Staphylococcus aureus SAOUHSC_02912, 3-dmu-9_3-mt domain-containing protein

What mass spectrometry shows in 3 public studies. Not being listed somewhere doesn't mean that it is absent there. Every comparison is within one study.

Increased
3.13 µM I16 vs DMSO, exponential phase, in Staphylococcus aureus NCTC 8325 cultures in exponential growth phase: 1.9× (n=3)
3.13 µM I16 vs DMSO, stationary phase, in Staphylococcus aureus NCTC 8325 cultures in stationary growth phase: 2.2× (n=3)

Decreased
monensin-resistant mutant 2 vs susceptible parent strain, in Staphylococcus aureus USA300 JE2 strains grown in Mueller-Hinton broth: 2.3× (n=2)
monensin-resistant mutant 3 vs susceptible parent strain, in Staphylococcus aureus USA300 JE2 strains grown in Mueller-Hinton broth: 2.1× (n=2)
monensin-resistant mutant 4 vs susceptible parent strain, in Staphylococcus aureus USA300 JE2 strains grown in Mueller-Hinton broth: 2.5× (n=2)

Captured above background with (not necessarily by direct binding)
ABP2 probe (2 uM) vs DMSO, in activity-based probe pull-downs from Staphylococcus aureus cells: 6.2× (n=3)
ABP2 probe (5 uM) vs DMSO, in activity-based probe pull-downs from Staphylococcus aureus cells: 5.8× (n=3)
ABP3 probe (2 uM) vs DMSO, in activity-based probe pull-downs from Staphylococcus aureus cells: 4.1× (n=3)
ABP3 probe (5 uM) vs DMSO, in activity-based probe pull-downs from Staphylococcus aureus cells: 4.4× (n=3); this study has 2 more such comparisons